Title: Proteins of human vitreous humor collected at vitrectomy for retinal detachment or epiretinal membrane [1-268 of 536]

Vitreous humor, the gel that fills the back of the eye, was collected during pars plana vitrectomy from adults operated for rhegmatogenous retinal detachment or for idiopathic epiretinal membrane. Samples were cleared of cells and debris by centrifugation and digested with trypsin without depleting abundant plasma proteins such as albumin and immunoglobulins. Both patient groups are combined here.

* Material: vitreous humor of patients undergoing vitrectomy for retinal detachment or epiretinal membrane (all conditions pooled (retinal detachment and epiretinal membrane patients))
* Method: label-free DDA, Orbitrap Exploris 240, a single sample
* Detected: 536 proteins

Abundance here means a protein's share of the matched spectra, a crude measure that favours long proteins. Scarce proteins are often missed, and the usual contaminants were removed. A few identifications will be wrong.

symbol	protein id	share (%)
ALB	A0A0C4DGB6	28
TF	P02787	8.8
TTR	P02766	2.1
SERPINA1	P01009	2.1
APOA1	P02647	2.1
SERPINF1	P36955	1.9
C3	P01024	1.8
C4A	A0A0G2JPR0	1.7
CRYGS	P22914	1.6
GC	D6RF35	1.4
CLU	P10909	1.4
HPX	P02790	1.3
CST3	P01034	1.2
PTGDS	P41222	1.2
APOA4	P06727	1.1
IGHG3	P01860	1.1
CRYBB2	P43320	0.94
B4E1Z4	B4E1Z4	0.89
CP	P00450	0.88
A1BG	P04217	0.85
P0DOX5	P0DOX5	0.79
AHSG	P02765	0.77
CRYGC	P07315	0.75
RBP3	P10745	0.74
HP	P00738	0.71
CRYGD	P07320	0.69
APOE	P02649	0.67
P0DOX7	P0DOX7	0.66
IGHA1	P01876	0.64
KNG1	P01042	0.61
CRYAA	P02489	0.6
PLG	P00747	0.58
GSN	P06396	0.56
A2M	P01023	0.56
AZGP1	P25311	0.54
SERPINC1	P01008	0.54
CRYAB	P02511	0.54
VTN	P04004	0.53
IGHG2	P01859	0.53
CRYBA1	P05813	0.46
CRYBB1	P53674	0.45
APOH	P02749	0.44
CFH	A0A8Q3WKW7	0.43
IGKC	P01834	0.41
SERPINA3	P01011	0.39
ORM1	P02763	0.39
HRG	P04196	0.37
F2	P00734	0.37
GPX3	P22352	0.36
APLP2	Q06481	0.36
CFI	P05156	0.34
ITIH2	P19823	0.33
RBP4	Q5VY30	0.33
OPTC	Q9UBM4	0.32
CLSTN1	O94985	0.31
EFEMP1	Q12805	0.31
DKK3	Q9UBP4	0.31
CTSD	A0A1B0GWE8	0.29
ENPP2	E7EUF1	0.29
BFSP1	Q12934	0.28
LRG1	P02750	0.28
CRYBA4	P53673	0.27
AMBP	P02760	0.26
FCGBP	Q9Y6R7	0.26
ITIH4	Q14624	0.26
FGA	P02671	0.24
IGHG4	P01861	0.24
SPON1	Q9HCB6	0.22
ORM2	P19652	0.21
WIF1	Q9Y5W5	0.21
F12	P00748	0.21
IGLC3	P0DOY3	0.21
APOA2	V9GYM3	0.21
APLP1	B7Z4G8	0.2
FGB	P02675	0.19
CPE	P16870	0.19
C9	A0A8Q3SI95	0.19
RTBDN	K7EIS2	0.19
BFSP2	Q13515	0.19
FRZB	Q92765	0.19
ALDH1A1	P00352	0.19
AFM	P43652	0.18
HBB	P68871	0.18
APP	P05067	0.17
RNASE1	P07998	0.17
ACTB	P60709	0.17
FBLN1	P23142	0.17
ITIH1	P19827	0.16
CRYGB	P07316	0.16
SOD3	P08294	0.16
GAPDH	P04406	0.16
PKM	A0A804F6T5	0.15
IGFBP6	P24592	0.15
LTBP2	Q14767	0.15
C6	P13671	0.15
CRTAC1	Q9NQ79	0.15
C1R	B4DPQ0	0.15
PGLYRP2	Q96PD5	0.14
VCAN	P13611	0.14
B4GAT1	O43505	0.14
IGKV3D-7	A0A0C4DH55	0.13
SERPING1	A0A7I2V2D2	0.13
IGLL5	A0A0B4J231	0.13
TIMP1	P01033	0.12
SPARCL1	Q14515	0.12
HBA1	P69905	0.12
IGFBP7	Q16270	0.12
CD14	P08571	0.12
LYZ	P61626	0.12
SPP1	P10451	0.12
HSPG2	P98160	0.12
MYOC	Q99972	0.12
LUM	P51884	0.11
APOD	P05090	0.11
C8A	A0A8Q3WL79	0.11
B2M	P61769	0.11
CHI3L1	P36222	0.11
PCSK1N	Q9UHG2	0.11
RARRES2	Q99969	0.1
ABI3BP	H7C556	0.1
SEMA7A	O75326	0.098
VIM	P08670	0.097
CDH2	P19022	0.093
SAG	P10523	0.089
CLEC3B	E9PHK0	0.088
IMPG1	Q17R60	0.088
CRYBB3	P26998	0.087
IGHV3-72	A0A4W8ZXM2	0.086
C1S	P09871	0.086
IGKV3-20	P01619	0.085
ALDOA	P04075	0.085
C7	P10643	0.085
FAM3C	Q92520	0.083
CBR1	P16152	0.082
AGRN	O00468	0.08
C8B	P07358	0.08
VGF	O15240	0.078
ECM1	Q16610	0.077
NRCAM	C9JYY6	0.074
GSS	P48637	0.073
ENO1	P06733	0.073
PGK1	P00558	0.072
CFD	A0A8Q3WKW0	0.072
TKT	P29401	0.062
SPOCK1	Q08629	0.062
SAA2-SAA4	A0A096LPE2	0.061
IGKV3-11	P04433	0.061
CNMD	O75829	0.06
FBN1	P35555	0.06
FGG	C9JEU5	0.059
FN1	P02751	0.058
FABP5	Q01469	0.057
IGKV4-1	P06312	0.056
TRH	P20396	0.056
GNB1	P62873	0.056
PROS1	P07225	0.054
IGKV2-30	P06310	0.054
CTSL	P07711	0.054
PGAM1	P18669	0.054
PARK7	K7ELW0	0.053
CTSB	P07858	0.053
IGHV3-74	A0A0B4J1X5	0.052
LGALS3BP	Q08380	0.051
COL9A2	Q14055	0.051
CPAMD8	A0A494C0S9	0.051
COL18A1	P39060	0.051
APOC1	P02654	0.05
IMPG2	Q9BZV3	0.05
IGKV3D-15	A0A087WSY6	0.049
VASN	Q6EMK4	0.049
CHGA	P10645	0.048
AGT	A0A7P0Z441	0.048
CTSZ	A0A7P0T8I6	0.047
SCG2	P13521	0.047
CFHR1	Q03591	0.047
OAF	Q86UD1	0.047
SORD	Q00796	0.046
CHRDL1	Q9BU40	0.045
TPP1	O14773	0.045
DAG1	Q14118	0.044
CNTN1	Q12860	0.044
MMP2	P08253	0.044
IGFBP2	P18065	0.044
SPARC	P09486	0.044
CD59	A0A2U3TZL5	0.044
SERPIND1	P05546	0.044
SEZ6	Q53EL9	0.043
FSTL5	Q8N475	0.041
ALDOC	P09972	0.041
ITM2B	A0A3B3IUC0	0.041
C5	P01031	0.04
LTF	P02788	0.04
RNASE4	P34096	0.04
PPIA	P62937	0.04
SHISA5	Q8N114	0.04
CRYBA2	P53672	0.039
PRELP	P51888	0.038
IGHV6-1	A0A0B4J1U7	0.038
HTRA1	Q92743	0.038
RNASET2	D6RHI9	0.037
CLUL1	F5GWQ8	0.037
FETUB	Q9UGM5	0.036
ENO2	P09104	0.036
PRDX2	P32119	0.036
PSAP	P07602	0.036
SERPINF2	P08697	0.036
NPC2	G3V3E8	0.035
C2	P06681	0.035
CDHR1	Q96JP9	0.035
TIMP2	P16035	0.035
CFHR2	P36980	0.035
BTD	P43251	0.034
BPGM	P07738	0.034
GNGT1	P63211	0.032
NUCB1	Q02818	0.032
SERPINB6	P35237	0.032
IGHA2	A0A0G2JMB2	0.032
PEBP1	P30086	0.032
HSPB1	P04792	0.032
IGKV2-40	A0A087WW87	0.031
PCOLCE	Q15113	0.031
PLEC	A0A8I5KSD5	0.031
ITIH5	C9J2H1	0.031
CHL1	O00533	0.03
CUTA	O60888	0.03
NEU1	Q99519	0.029
GNS	P15586	0.029
IGHM	P01871	0.029
NCAN	O14594	0.029
PAPLN	O95428	0.028
MIF	P14174	0.028
IGFBP4	P22692	0.028
ARHGAP11A-SCG5	A0A8I5KS94	0.028
C1QB	A0A8Q3SI33	0.027
UCHL1	P09936	0.027
LRP2	P98164	0.027
C8G	P07360	0.026
CDA	P32320	0.026
LGSN	Q5TDP6	0.026
SPTAN1	A0A0D9SF54	0.026
SOD1	P00441	0.026
SPTBN1	Q01082	0.025
LRIT1	Q9P2V4	0.025
FSTL1	Q12841	0.025
CTSF	A0A7I2V5F8	0.025
CHGB	A0A0A0MT66	0.025
NPVF	Q9HCQ7	0.024
P0DOX2	P0DOX2	0.024
A0A0J9YY99	A0A0J9YY99	0.024
PRSS35	Q8N3Z0	0.024
F5	P12259	0.024
SCG3	Q8WXD2	0.024
IGF2	P01344	0.024
TPI1	P60174	0.023
NCAM1	A0A087WTF6	0.023
COL2A1	P02458	0.022
ANG	P03950	0.022
SPOCK2	Q92563	0.022
TUBA1C	F5H5D3	0.022
NRXN3	A0A0U1RQC5	0.022
PCSK2	P16519	0.022
APOC3	P02656	0.022
SEZ6L2	A0A087WYL5	0.022
CADM1	Q9BY67	0.021
IGHV3-7	P01780	0.021
TNFRSF12A	Q9NP84	0.021
COL6A1	P12109	0.021
KLK11	M0QZI8	0.021

Because abundant proteins were not depleted, plasma-derived proteins lead the list: albumin, serotransferrin, alpha-1-antitrypsin, apolipoproteins, complement components and immunoglobulins. Proteins characteristic of the eye also rank high, including transthyretin, pigment epithelium-derived factor (SERPINF1), prostaglandin D synthase, cystatin C and the photoreceptor-matrix protein retinol-binding protein 3. Several lens crystallins (gamma-crystallin S, beta-crystallin B2, alpha-crystallin A) are prominent, and some of this signal may come from the lens rather than the vitreous itself.